# Cricetulus griseus Snx1 Sorting nexin-1 [G3H530]

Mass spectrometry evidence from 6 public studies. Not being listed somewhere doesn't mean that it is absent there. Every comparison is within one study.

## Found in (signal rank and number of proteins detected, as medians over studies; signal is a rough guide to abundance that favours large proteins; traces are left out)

- CHO cells	#310 of 1100 (1 study)
- CHO-K1 cells	#530 of 3000 (5 studies, 390 to 1300)
- CHO-K1GS cells	#1400 of 4700 (1 study)